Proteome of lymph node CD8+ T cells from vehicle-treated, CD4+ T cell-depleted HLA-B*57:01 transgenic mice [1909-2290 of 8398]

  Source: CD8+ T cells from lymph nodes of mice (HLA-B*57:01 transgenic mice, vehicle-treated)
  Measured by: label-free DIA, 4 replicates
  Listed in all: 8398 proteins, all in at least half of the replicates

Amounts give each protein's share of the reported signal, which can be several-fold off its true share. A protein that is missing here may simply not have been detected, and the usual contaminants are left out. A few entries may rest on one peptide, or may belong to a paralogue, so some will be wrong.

Rank	Gene	Protein id	Description	Amount (ppm)
1909	Btbd9	Q8C726	BTB/POZ domain-containing protein 9	37
1910	Mrpl13	Q9D1P0	Large ribosomal subunit protein uL13m	37
1911	Gatad2b	Q8VHR5	Transcriptional repressor p66-beta	37
1912	Eif2a	Q8BJW6	Eukaryotic translation initiation factor 2A	37
1913	Cul5	Q9D5V5	Cullin-5	37
1914	Ptk2b	Q9QVP9	Protein-tyrosine kinase 2-beta	37
1915	Ppm1f	Q8CGA0	Protein phosphatase 1F	37
1916	Trrap	Q80YV3	Transformation/transcription domain-associated protein	37
1917	Gmeb2	P58929	Glucocorticoid modulatory element-binding protein 2	37
1918	Stat6	P52633	Signal transducer and transcription activator 6	37
1919	Epb41	P48193	Protein 4.1	37
1920	Tbc1d17	Q8BYH7	TBC1 domain family member 17	37
1921	Dnah17	Q69Z23	Dynein axonemal heavy chain 17	37
1922	Sit1	Q8C503	Signaling threshold-regulating transmembrane adapter 1	37
1923	Coa3	Q9D2R6	Cytochrome c oxidase assembly factor 3 homolog, mitochondrial	37
1924	Jak1	P52332	Tyrosine-protein kinase JAK1	37
1925	Sco1	Q5SUC9	Protein SCO1 homolog, mitochondrial	37
1926	Upf1	Q9EPU0	Regulator of nonsense transcripts 1	37
1927	Card11	Q8CIS0	Caspase recruitment domain-containing protein 11	37
1928	Oxsm	Q9D404	3-oxoacyl-[acyl-carrier-protein] synthase, mitochondrial	37
1929	Gimap8	Q75N62	GTPase IMAP family member 8	37
1930	Mcts1	Q9DB27	Malignant T-cell-amplified sequence 1	37
1931	Vps39	Q8R5L3	Vam6/Vps39-like protein	36
1932	Cops7a	Q9CZ04	COP9 signalosome complex subunit 7a	36
1933	Htra2	Q9JIY5	Serine protease HTRA2, mitochondrial	36
1934	Ints1	Q6P4S8	Integrator complex subunit 1	36
1935	Emc1	Q8C7X2	ER membrane protein complex subunit 1	36
1936	Anapc2	Q8BZQ7	Anaphase-promoting complex subunit 2	36
1937	Ugp2	Q91ZJ5	UTP--glucose-1-phosphate uridylyltransferase	36
1938	Hsd11b1	P50172	11-beta-hydroxysteroid dehydrogenase 1	36
1939	Mrpl17	Q9D8P4	Large ribosomal subunit protein bL17m	36
1940	Iars1	Q8BU30	Isoleucine--tRNA ligase, cytoplasmic	36
1941	Cnpy2	Q9QXT0	Protein canopy homolog 2	36
1942	Gbe1	Q9D6Y9	1,4-alpha-glucan-branching enzyme	36
1943	Ppp1r8	Q8R3G1	Nuclear inhibitor of protein phosphatase 1	36
1944	Irf2bpl	Q8K3X4	Probable E3 ubiquitin-protein ligase IRF2BPL	36
1945	Padi2	Q08642	Protein-arginine deiminase type-2	36
1946	Gabpa	Q00422	GA-binding protein alpha chain	36
1947	Ccm2	Q8K2Y9	Cerebral cavernous malformations protein 2 homolog	36
1948	Slc12a7	Q9WVL3	Solute carrier family 12 member 7	36
1949	Rpf1	Q7TND5	Ribosome production factor 1	36
1950	Dcaf13	Q6PAC3	DDB1- and CUL4-associated factor 13	36
1951	Hddc2	Q3SXD3	5'-deoxynucleotidase HDDC2	36
1952	Ppp6r1	Q7TSI3	Serine/threonine-protein phosphatase 6 regulatory subunit 1	36
1953	Sh3glb2	Q8R3V5	Endophilin-B2	36
1954	Dhrs1	Q99L04	Dehydrogenase/reductase SDR family member 1	36
1955	Rcl1	Q9JJT0	RNA 3'-terminal phosphate cyclase-like protein	36
1956	Txndc5	Q91W90	Thioredoxin domain-containing protein 5	36
1957	Csnk2a2	O54833	Casein kinase II subunit alpha'	36
1958	Srrm1	Q52KI8	Serine/arginine repetitive matrix protein 1	36
1959	Tubg1	P83887	Tubulin gamma-1 chain	36
1960	Dynll2	Q9D0M5	Dynein light chain 2, cytoplasmic	36
1961	Uckl1	Q91YL3	Uridine-cytidine kinase-like 1	36
1962	Itsn2	Q9Z0R6	Intersectin-2	36
1963	Plekha2	Q9ERS5	Pleckstrin homology domain-containing family A member 2	36
1964	Zcchc8	Q9CYA6	Zinc finger CCHC domain-containing protein 8	35
1965	Poldip3	Q8BG81	Polymerase delta-interacting protein 3	35
1966	Ciao2a	Q9DCL2	Cytosolic iron-sulfur assembly component 2A	35
1967	Cdc40	Q9DC48	Pre-mRNA-processing factor 17	35
1968	Lrch4	Q921G6	Leucine-rich repeat and calponin homology domain-containing protein 4	35
1969	Cd2ap	Q9JLQ0	CD2-associated protein	35
1970	Lars1	Q8BMJ2	Leucine--tRNA ligase, cytoplasmic	35
1971	Agpat1	O35083	1-acyl-sn-glycerol-3-phosphate acyltransferase alpha	35
1972	Pdlim5	Q8CI51	PDZ and LIM domain protein 5	35
1973	Rasa3	Q60790	Ras GTPase-activating protein 3	35
1974	Vps4b	P46467	Vacuolar protein sorting-associated protein 4B	35
1975	Mettl16	Q9CQG2	RNA N(6)-adenosine-methyltransferase METTL16	35
1976	Ggh	Q9Z0L8	Gamma-glutamyl hydrolase	35
1977	Slfn9	B1ARD6	Schlafen family member 9	35
1978	Leo1	Q5XJE5	RNA polymerase-associated protein LEO1	35
1979	Rassf5	Q5EBH1	Ras association domain-containing protein 5	35
1980	Por	P37040	NADPH--cytochrome P450 reductase	35
1981	Il4i1	O09046	L-amino-acid oxidase	35
1982	Nup107	Q8BH74	Nuclear pore complex protein Nup107	35
1983	Bcl2l13	P59017	Bcl-2-like protein 13	35
1984	Gimap5	Q8BWF2	GTPase IMAP family member 5	35
1985	Shmt1	P50431	Serine hydroxymethyltransferase, cytosolic	35
1986	Cd209b	Q8CJ91	CD209 antigen-like protein B	35
1987	Plgrkt	Q9D3P8	Plasminogen receptor (KT)	35
1988	Znf22	Q9ERU3	Zinc finger protein 22	35
1989	Drg2	Q9QXB9	Developmentally-regulated GTP-binding protein 2	35
1990	Arfip1	G5E8V9	Arfaptin-1	35
1991	Ckap5	A2AGT5	Cytoskeleton-associated protein 5	35
1992	Ubap2l	Q80X50	Ubiquitin-associated protein 2-like	35
1993	Trac	P01849	T-cell receptor alpha chain constant	35
1994	Acss1	Q99NB1	Acetyl-coenzyme A synthetase 2-like, mitochondrial	35
1995	Phf23	Q8BSN5	PHD finger protein 23	35
1996	Sirt7	Q8BKJ9	NAD-dependent protein deacetylase sirtuin-7	35
1997	Rrp15	Q9CYX7	RRP15-like protein	35
1998	Tbcb	Q9D1E6	Tubulin-folding cofactor B	35
1999	Yme1l1	O88967	ATP-dependent zinc metalloprotease YME1L1	35
2000	Alad	P10518	Delta-aminolevulinic acid dehydratase	35
2001	Tsc22d4	Q9EQN3	TSC22 domain family protein 4	35
2002	Bcap29	Q61334	B-cell receptor-associated protein 29	35
2003	Lman1	Q9D0F3	Protein ERGIC-53	35
2004	Sar1a	P36536	Small COPII coat GTPase SAR1A	35
2005	Rnf40	Q3U319	E3 ubiquitin-protein ligase BRE1B	35
2006	Ggps1	Q9WTN0	Geranylgeranyl pyrophosphate synthase	35
2007	Rfx5	Q9JL61	DNA-binding protein Rfx5	34
2008	Cyld	Q80TQ2	Ubiquitin carboxyl-terminal hydrolase CYLD	34
2009	Nup188	Q6ZQH8	Nucleoporin NUP188	34
2010	Msh2	P43247	DNA mismatch repair protein Msh2	34
2011	Snx12	O70493	Sorting nexin-12	34
2012	Mrps18a	Q99N85	Large ribosomal subunit protein mL66	34
2013	Ddx24	Q9ESV0	ATP-dependent RNA helicase DDX24	34
2014	Utp15	Q8C7V3	U3 small nucleolar RNA-associated protein 15 homolog	34
2015	Nfatc2ip	O09130	NFATC2-interacting protein	34
2016	Ndc1	Q8VCB1	Nucleoporin NDC1	34
2017	Atp13a1	Q9EPE9	Endoplasmic reticulum transmembrane helix translocase	34
2018	Gcn1	E9PVA8	Stalled ribosome sensor GCN1	34
2019	Nomo1	Q6GQT9	BOS complex subunit NOMO1	34
2020	Acrbp	Q3V140	Acrosin-binding protein	34
2021	Ap2m1	P84091	AP-2 complex subunit mu	34
2022	Rgp1	Q8BHT7	RAB6A-GEF complex partner protein 2	34
2023	Mad1l1	Q9WTX8	Mitotic spindle assembly checkpoint protein MAD1	34
2024	Smarca2	Q6DIC0	SWI/SNF-related matrix-associated actin-dependent regulator of chromatin subfamily A member 2	34
2025	Nisch	Q80TM9	Nischarin	34
2026	Clip1	Q922J3	CAP-Gly domain-containing linker protein 1	34
2027	Ube3a	O08759	Ubiquitin-protein ligase E3A	34
2028	Capn2	O08529	Calpain-2 catalytic subunit	34
2029	Isg20l2	Q3U1G5	Interferon-stimulated 20 kDa exonuclease-like 2	34
2030	Nopchap1	Q9CX66	NOP protein chaperone 1	34
2031	Smap2	Q7TN29	Stromal membrane-associated protein 2	34
2032	Dimt1	Q9D0D4	Dimethyladenosine transferase	34
2033	Dhcr7	O88455	7-dehydrocholesterol reductase	34
2034	Jpt2	Q6PGH2	Jupiter microtubule associated homolog 2	34
2035	Qrich1	Q3UA37	Transcriptional regulator QRICH1	34
2036	Tmem97	Q8VD00	Sigma intracellular receptor 2	34
2037	Snx17	Q8BVL3	Sorting nexin-17	34
2038	Lsm8	Q6ZWM4	U6 snRNA-associated Sm-like protein LSm8	34
2039	Art2b	O35975	T-cell ecto-ADP-ribosyltransferase 2	34
2040	Plcg1	Q62077	1-phosphatidylinositol 4,5-bisphosphate phosphodiesterase gamma-1	34
2041	Lsm14a	Q8K2F8	Protein LSM14 homolog A	34
2042	Ap1g1	P22892	AP-1 complex subunit gamma-1	34
2043	Pwp2	Q8BU03	Periodic tryptophan protein 2 homolog	34
2044	Nfs1	Q9Z1J3	Cysteine desulfurase	34
2045	Usp24	B1AY13	Ubiquitin carboxyl-terminal hydrolase 24	34
2046	Ppp4r3a	Q6P2K6	Serine/threonine-protein phosphatase 4 regulatory subunit 3A	34
2047	Cyth1	Q9QX11	Cytohesin-1	34
2048	Rraga	Q80X95	Ras-related GTP-binding protein A	34
2049	Mafk	Q61827	Transcription factor MafK	34
2050	Utp11	Q9CZJ1	Probable U3 small nucleolar RNA-associated protein 11	34
2051	Ipo7	Q9EPL8	Importin-7	34
2052	Lsm10	Q8QZX5	U7 snRNA-associated Sm-like protein LSm10	34
2053	Aldh3a2	P47740	Aldehyde dehydrogenase family 3 member A2	34
2054	Uba6	Q8C7R4	Ubiquitin-like modifier-activating enzyme 6	34
2055	Wbp2	P97765	WW domain-binding protein 2	33
2056	Utp6	Q8VCY6	U3 small nucleolar RNA-associated protein 6 homolog	33
2057	Cdc73	Q8JZM7	Parafibromin	33
2058	Fbxo22	Q78JE5	F-box only protein 22	33
2059	Ube2q1	Q7TSS2	Ubiquitin-conjugating enzyme E2 Q1	33
2060	Nip7	Q9CXK8	60S ribosome subunit biogenesis protein NIP7 homolog	33
2061	Rfc4	Q99J62	Replication factor C subunit 4	33
2062	Exosc1	Q9DAA6	Exosome complex component CSL4	33
2063	Shq1	Q7TMX5	Protein SHQ1 homolog	33
2064	Utp18	Q5SSI6	U3 small nucleolar RNA-associated protein 18 homolog	33
2065	Sipa1	P46062	Signal-induced proliferation-associated protein 1	33
2066	Gnpnat1	Q9JK38	Glucosamine 6-phosphate N-acetyltransferase	33
2067	Mmut	P16332	Methylmalonyl-CoA mutase, mitochondrial	33
2068	Acp5	Q05117	Tartrate-resistant acid phosphatase type 5	33
2069	Mccc1	Q99MR8	Methylcrotonoyl-CoA carboxylase subunit alpha, mitochondrial	33
2070	Cbr4	Q91VT4	3-oxoacyl-[acyl-carrier-protein] reductase	33
2071	Mak16	Q8BGS0	Protein MAK16 homolog	33
2072	Uba3	Q8C878	NEDD8-activating enzyme E1 catalytic subunit	33
2073	Ints11	Q9CWS4	Integrator complex subunit 11	33
2074	Naxe	Q8K4Z3	NAD(P)H-hydrate epimerase	33
2075	Atp6v1d	P57746	V-type proton ATPase subunit D	33
2076	Gatad2a	Q8CHY6	Transcriptional repressor p66 alpha	33
2077	Ifi30	Q9ESY9	Gamma-interferon-inducible lysosomal thiol reductase	33
2078	Nup37	Q9CWU9	Nucleoporin Nup37	33
2079	Ints12	Q9D168	Integrator complex subunit 12	33
2080	Uchl3	Q9JKB1	Ubiquitin carboxyl-terminal hydrolase isozyme L3	33
2081	Timm44	O35857	Mitochondrial import inner membrane translocase subunit TIM44	33
2082	Ddx51	Q6P9R1	ATP-dependent RNA helicase DDX51	33
2083	Tars2	Q3UQ84	Threonine--tRNA ligase, mitochondrial	33
2084	Nfyb	P63139	Nuclear transcription factor Y subunit beta	33
2085	Osbpl9	A2A8Z1	Oxysterol-binding protein-related protein 9	33
2086	Blvrb	Q923D2	Flavin reductase (NADPH)	33
2087	Tbcc	Q8VCN9	Tubulin-specific chaperone C	33
2088	Eps15	P42567	Epidermal growth factor receptor substrate 15	33
2089	Abcg3	Q99P81	ATP-binding cassette sub-family G member 3	33
2090	Haao	Q78JT3	3-hydroxyanthranilate 3,4-dioxygenase	33
2091	Unc13d	B2RUP2	Protein unc-13 homolog D	33
2092	Creb1	Q01147	Cyclic AMP-responsive element-binding protein 1	33
2093	Elf2	Q9JHC9	ETS-related transcription factor Elf-2	33
2094	Tiprl	Q8BH58	TIP41-like protein	33
2095	Med24	Q99K74	Mediator of RNA polymerase II transcription subunit 24	33
2096	Vps29	Q9QZ88	Vacuolar protein sorting-associated protein 29	33
2097	Ndufaf2	Q59J78	NADH dehydrogenase [ubiquinone] 1 alpha subcomplex assembly factor 2	33
2098	Psmd14	O35593	26S proteasome non-ATPase regulatory subunit 14	33
2099	Arhgef12	Q8R4H2	Rho guanine nucleotide exchange factor 12	33
2100	Macrod1	Q922B1	ADP-ribose glycohydrolase MACROD1	33
2101	Gfpt1	P47856	Glutamine--fructose-6-phosphate aminotransferase [isomerizing] 1	32
2102	Vps28	Q9D1C8	Vacuolar protein sorting-associated protein 28 homolog	32
2103	Ripor2	Q80U16	Rho family-interacting cell polarization regulator 2	32
2104	Ppil3	Q9D6L8	Peptidyl-prolyl cis-trans isomerase-like 3	32
2105	Ric8a	Q3TIR3	Chaperone Ric-8A	32
2106	Aldh1b1	Q9CZS1	Aldehyde dehydrogenase X, mitochondrial	32
2107	Ctdp1	Q7TSG2	RNA polymerase II subunit A C-terminal domain phosphatase	32
2108	Tbc1d13	Q8R3D1	TBC1 domain family member 13	32
2109	Vps72	Q62481	Vacuolar protein sorting-associated protein 72 homolog	32
2110	Glipr2	Q9CYL5	Golgi-associated plant pathogenesis-related protein 1	32
2111	Ciao1	Q99KN2	Probable cytosolic iron-sulfur protein assembly protein CIAO1	32
2112	Fth1	P09528	Ferritin heavy chain	32
2113	Dus3l	Q91XI1	tRNA-dihydrouridine(47) synthase [NAD(P)(+)]-like	32
2114	Ncstn	P57716	Nicastrin	32
2115	Ero1a	Q8R180	ERO1-like protein alpha	32
2116	Osbp	Q3B7Z2	Oxysterol-binding protein 1	32
2117	Tbrg4	Q91YM4	FAST kinase domain-containing protein 4	32
2118	Sec11c	Q9D8V7	Signal peptidase complex catalytic subunit SEC11C	32
2119	Itgb1	P09055	Integrin beta-1	32
2120	Setd1a	E9PYH6	Histone-lysine N-methyltransferase SETD1A	32
2121	Wdr11	Q8K1X1	WD repeat-containing protein 11	32
2122	Rbm12	Q8R4X3	RNA-binding protein 12	32
2123	Pelp1	Q9DBD5	Proline-, glutamic acid- and leucine-rich protein 1	32
2124	Ftsj3	Q9DBE9	pre-rRNA 2'-O-ribose RNA methyltransferase FTSJ3	32
2125	Wdr77	Q99J09	Methylosome protein WDR77	32
2126	Asl	Q91YI0	Argininosuccinate lyase	32
2127	Ddx50	Q99MJ9	ATP-dependent RNA helicase DDX50	32
2128	Sdf2l1	Q9ESP1	Stromal cell-derived factor 2-like protein 1	32
2129	Ctsl	P06797	Procathepsin L	32
2130	Pepd	Q11136	Xaa-Pro dipeptidase	32
2131	Smndc1	Q8BGT7	Survival of motor neuron-related-splicing factor 30	32
2132	Dnajc2	P54103	DnaJ homolog subfamily C member 2	32
2133	Tf	Q921I1	Serotransferrin	32
2134	Ppan	Q91YU8	Suppressor of SWI4 1 homolog	32
2135	Hmgb3	O54879	High mobility group protein B3	32
2136	Dctn3	Q9Z0Y1	Dynactin subunit 3	32
2137	Cnot2	Q8C5L3	CCR4-NOT transcription complex subunit 2	32
2138	Mark2	Q05512	Serine/threonine-protein kinase MARK2	32
2139	Ada	P03958	Adenosine deaminase	32
2140	Rad50	P70388	DNA repair protein RAD50	32
2141	Mrpl49	Q9CQ40	Large ribosomal subunit protein mL49	32
2142	Nfatc1	O88942	Nuclear factor of activated T-cells, cytoplasmic 1	32
2143	Dis3l2	Q8CI75	DIS3-like exonuclease 2	32
2144	Casp2	P29594	Caspase-2	32
2145	Nfatc2	Q60591	Nuclear factor of activated T-cells, cytoplasmic 2	32
2146	Sltm	Q8CH25	SAFB-like transcription modulator	32
2147	Arpc1a	Q9R0Q6	Actin-related protein 2/3 complex subunit 1A	32
2148	Sbf1	Q6ZPE2	Myotubularin-related protein 5	32
2149	Riox2	Q8CD15	Ribosomal oxygenase 2	32
2150	Thoc5	Q8BKT7	THO complex subunit 5 homolog	32
2151	Ifit1	Q64282	Antiviral innate immune response effector IFIT1	32
2152	Cwf19l1	Q8CI33	CWF19-like protein 1	32
2153	Nup54	Q8BTS4	Nuclear pore complex protein Nup54	32
2154	Gfm1	Q8K0D5	Elongation factor G, mitochondrial	32
2155	Nek9	Q8K1R7	Serine/threonine-protein kinase Nek9	32
2156	Mtnd1	P03888	NADH-ubiquinone oxidoreductase chain 1	32
2157	Ccdc127	Q3TC33	Coiled-coil domain-containing protein 127	31
2158	Tnik	P83510	Traf2 and NCK-interacting protein kinase	31
2159	Lrba	Q9ESE1	Lipopolysaccharide-responsive and beige-like anchor protein	31
2160	Trmt1	Q3TX08	tRNA (guanine(26)-N(2))-dimethyltransferase	31
2161	FAM120A	Q6A0A9	Constitutive coactivator of PPAR-gamma-like protein 1	31
2162	Fam50a	Q9WV03	Protein FAM50A	31
2163	Rcn3	Q8BH97	Reticulocalbin-3	31
2164	Gsdmd	Q9D8T2	Gasdermin-D	31
2165	Aip	O08915	AH receptor-interacting protein	31
2166	Mob4	Q6PEB6	MOB-like protein phocein	31
2167	Ufd1	P70362	Ubiquitin recognition factor in ER-associated degradation protein 1	31
2168	Calu	O35887	Calumenin	31
2169	Uso1	Q9Z1Z0	General vesicular transport factor p115	31
2170	Isoc1	Q91V64	Isochorismatase domain-containing protein 1	31
2171	Hagh	Q99KB8	Hydroxyacylglutathione hydrolase, mitochondrial	31
2172	Utp4	Q8R2N2	U3 small nucleolar RNA-associated protein 4 homolog	31
2173	Rabep2	Q91WG2	Rab GTPase-binding effector protein 2	31
2174	Rap1gds1	E9Q912	Rap1 GTPase-GDP dissociation stimulator 1	31
2175	Ube2v2	Q9D2M8	Ubiquitin-conjugating enzyme E2 variant 2	31
2176	Derl2	Q8BNI4	Derlin-2	31
2177	Mrpl23	O35972	Large ribosomal subunit protein uL23m	31
2178	Rab5b	P61021	Ras-related protein Rab-5B	31
2179	Igbp1	Q61249	Immunoglobulin-binding protein 1	31
2180	Slc15a4	Q91W98	Solute carrier family 15 member 4	31
2181	Sugp1	Q8CH02	SURP and G-patch domain-containing protein 1	31
2182	Cdc16	Q8R349	Cell division cycle protein 16 homolog	31
2183	Arhgap27	A2AB59	Rho GTPase-activating protein 27	31
2184	Elac2	Q80Y81	Zinc phosphodiesterase ELAC protein 2	31
2185	Jade2	Q6ZQF7	E3 ubiquitin-protein ligase Jade-2	31
2186	Lage3	Q9CR70	EKC/KEOPS complex subunit Lage3	31
2187	Arhgef18	Q6P9R4	Rho guanine nucleotide exchange factor 18	31
2188	Emc4	Q9CZX9	ER membrane protein complex subunit 4	31
2189	Kdm1a	Q6ZQ88	Lysine-specific histone demethylase 1A	31
2190	Acss2	Q9QXG4	Acetyl-coenzyme A synthetase, cytoplasmic	31
2191	Tsfm	Q9CZR8	Elongation factor Ts, mitochondrial	31
2192	Gstk1	Q9DCM2	Glutathione S-transferase kappa 1	31
2193	Vapb	Q9QY76	Vesicle-associated membrane protein-associated protein B	31
2194	Gnl2	Q99LH1	Nucleolar GTP-binding protein 2	31
2195	Morc3	F7BJB9	MORC family CW-type zinc finger protein 3	31
2196	Xab2	Q9DCD2	Pre-mRNA-splicing factor SYF1	31
2197	Vars2	Q3U2A8	Valine--tRNA ligase, mitochondrial	31
2198	Fnta	Q61239	Protein farnesyltransferase/geranylgeranyltransferase type-1 subunit alpha	31
2199	Tmem106b	Q80X71	Transmembrane protein 106B	31
2200	Rbbp6	P97868	E3 ubiquitin-protein ligase RBBP6	31
2201	Crnkl1	P63154	Crooked neck-like protein 1	31
2202	Wdr37	Q8CBE3	WD repeat-containing protein 37	31
2203	Rexo4	Q6PAQ4	RNA exonuclease 4	31
2204	Scly	Q9JLI6	Selenocysteine lyase	31
2205	Snx27	Q3UHD6	Sorting nexin-27	31
2206	Ubash3a	Q3V3E1	Ubiquitin-associated and SH3 domain-containing protein A	30
2207	Naa35	Q6PHQ8	N-alpha-acetyltransferase 35, NatC auxiliary subunit	30
2208	Chchd2	Q9D1L0	Coiled-coil-helix-coiled-coil-helix domain-containing protein 2	30
2209	Bcl11b	Q99PV8	B-cell lymphoma/leukemia 11B	30
2210	Hmbox1	Q8BJA3	Homeobox-containing protein 1	30
2211	Abhd11	Q8K4F5	sn-1-specific diacylglycerol lipase ABHD11	30
2212	Impdh1	P50096	Inosine-5'-monophosphate dehydrogenase 1	30
2213	Runx3	Q64131	Runt-related transcription factor 3	30
2214	Rap2c	Q8BU31	Ras-related protein Rap-2c	30
2215	Trmt10c	Q3UFY8	tRNA methyltransferase 10 homolog C	30
2216	Inpp4b	Q6P1Y8	Type II inositol 3,4-bisphosphate 4-phosphatase	30
2217	Oas3	Q8VI93	2'-5'-oligoadenylate synthase 3	30
2218	Brcc3	P46737	Lys-63-specific deubiquitinase BRCC36	30
2219	Mrpl39	Q9JKF7	Large ribosomal subunit protein mL39	30
2220	Mrpl9	Q99N94	Large ribosomal subunit protein bL9m	30
2221	Dnaja3	Q99M87	DnaJ homolog subfamily A member 3, mitochondrial	30
2222	Riok1	Q922Q2	Serine/threonine-protein kinase RIO1	30
2223	Trpv2	Q9WTR1	Transient receptor potential cation channel subfamily V member 2	30
2224	Ap3b1	Q9Z1T1	AP-3 complex subunit beta-1	30
2225	Elovl5	Q8BHI7	Very long chain fatty acid elongase 5	30
2226	Acaca	Q5SWU9	Acetyl-CoA carboxylase 1	30
2227	Ctps2	P70303	CTP synthase 2	30
2228	Utp20	Q5XG71	Small subunit processome component 20 homolog	30
2229	Brd4	Q9ESU6	Bromodomain-containing protein 4	30
2230	Reep5	Q60870	Receptor expression-enhancing protein 5	30
2231	Apoo	Q9DCZ4	MICOS complex subunit Mic26	30
2232	Scamp3	O35609	Secretory carrier-associated membrane protein 3	30
2233	Cirbp	P60824	Cold-inducible RNA-binding protein	30
2234	Akt2	Q60823	RAC-beta serine/threonine-protein kinase	30
2235	Rad1	Q9QWZ1	Cell cycle checkpoint protein RAD1	30
2236	Utp23	Q9CX11	rRNA-processing protein UTP23 homolog	30
2237	Cnpy4	Q8BQ47	Protein canopy homolog 4	30
2238	Arrb1	Q8BWG8	Beta-arrestin-1	30
2239	Ccdc88b	Q4QRL3	Coiled-coil domain-containing protein 88B	30
2240	Suz12	Q80U70	Polycomb protein Suz12	30
2241	Tmem254	P0DN89	Transmembrane protein 254	30
2242	Dennd2d	Q91VV4	DENN domain-containing protein 2D	30
2243	Cmtr1	Q9DBC3	Cap-specific mRNA (nucleoside-2'-O-)-methyltransferase 1	30
2244	Ptprs	B0V2N1	Receptor-type tyrosine-protein phosphatase S	30
2245	Pde12	Q3TIU4	2',5'-phosphodiesterase 12	30
2246	Cnot10	Q8BH15	CCR4-NOT transcription complex subunit 10	30
2247	Ice1	E9Q286	Little elongation complex subunit 1	30
2248	Eml3	Q8VC03	Echinoderm microtubule-associated protein-like 3	30
2249	Top2a	Q01320	DNA topoisomerase 2-alpha	30
2250	Prp4k	Q61136	Serine/threonine-protein kinase PRP4 homolog	30
2251	Nacc1	Q7TSZ8	Nucleus accumbens-associated protein 1	30
2252	Myd88	P22366	Myeloid differentiation primary response protein MyD88	30
2253	Ash2l	Q91X20	Set1/Ash2 histone methyltransferase complex subunit ASH2	30
2254	Eefsec	Q9JHW4	Selenocysteine-specific elongation factor	30
2255	Gak	Q99KY4	Cyclin-G-associated kinase	30
2256	Mia2	Q91ZV0	Melanoma inhibitory activity protein 2	30
2257	Tamm41	Q3TUH1	Phosphatidate cytidylyltransferase, mitochondrial	30
2258	Ddx52	Q8K301	Probable ATP-dependent RNA helicase DDX52	30
2259	Nxf1	Q99JX7	Nuclear RNA export factor 1	30
2260	Pck2	Q8BH04	Phosphoenolpyruvate carboxykinase [GTP], mitochondrial	30
2261	Bpnt1	Q9Z0S1	3'(2'),5'-bisphosphate nucleotidase 1	29
2262	Myo1f	P70248	Unconventional myosin-If	29
2263	Bcl2	P10417	Apoptosis regulator Bcl-2	29
2264	Dbr1	Q923B1	Lariat debranching enzyme	29
2265	Cox6c	Q9CPQ1	Cytochrome c oxidase subunit 6C	29
2266	Parp14	Q2EMV9	Protein mono-ADP-ribosyltransferase PARP14	29
2267	Auh	Q9JLZ3	Methylglutaconyl-CoA hydratase, mitochondrial	29
2268	Atp6v1e1	P50518	V-type proton ATPase subunit E 1	29
2269	U2af1	Q9D883	Splicing factor U2AF 35 kDa subunit	29
2270	Nol8	Q3UHX0	Nucleolar protein 8	29
2271	Armc6	Q8BNU0	Armadillo repeat-containing protein 6	29
2272	Copg2	Q9QXK3	Coatomer subunit gamma-2	29
2273	Ubr4	A2AN08	E3 ubiquitin-protein ligase UBR4	29
2274	Rtn4	Q99P72	Reticulon-4	29
2275	Psmd10	Q9Z2X2	26S proteasome non-ATPase regulatory subunit 10	29
2276	Paip1	Q8VE62	Polyadenylate-binding protein-interacting protein 1	29
2277	Ptgr3	Q8BGC4	Prostaglandin reductase-3	29
2278	Scn8a	Q9WTU3	Sodium channel protein type 8 subunit alpha	29
2279	Tmed2	Q9R0Q3	Transmembrane emp24 domain-containing protein 2	29
2280	Dtx2	Q8R3P2	Probable E3 ubiquitin-protein ligase DTX2	29
2281	Txn2	P97493	Thioredoxin, mitochondrial	29
2282	Gtf3c1	Q8K284	General transcription factor 3C polypeptide 1	29
2283	Skic2	Q6NZR5	Superkiller complex protein 2	29
2284	Mrgbp	Q9DAT2	MRG/MORF4L-binding protein	29
2285	Lims1	Q99JW4	LIM and senescent cell antigen-like-containing domain protein 1	29
2286	Prkcd	P28867	Protein kinase C delta type	29
2287	Ctbp1	O88712	C-terminal-binding protein 1	29
2288	Gsto1	O09131	Glutathione S-transferase omega-1	29
2289	Rdh14	Q9ERI6	Retinol dehydrogenase 14	29
2290	Lyrm4	Q8K215	LYR motif-containing protein 4	29